ADP-ribosylation factor 6 (ARF6) in Equus caballus [F6PNU9]

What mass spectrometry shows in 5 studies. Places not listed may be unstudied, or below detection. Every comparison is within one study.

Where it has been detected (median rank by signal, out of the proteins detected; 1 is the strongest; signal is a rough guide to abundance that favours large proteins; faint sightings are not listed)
- articular cartilage [no. 540 of 3000 (1 study)]
- superficial digital flexor tendon [no. 700 of 4600 (1 study)]
- deep digital flexor tendon [no. 680 of 3900 (1 study)]
- common digital extensor tendon [no. 700 of 3800 (1 study)]
- endometrium [no. 810 of 2000 (1 study)]
- myofibroblasts [no. 1600 of 3200 (1 study)]
- left ventricle [no. 3100 of 4500 (1 study)]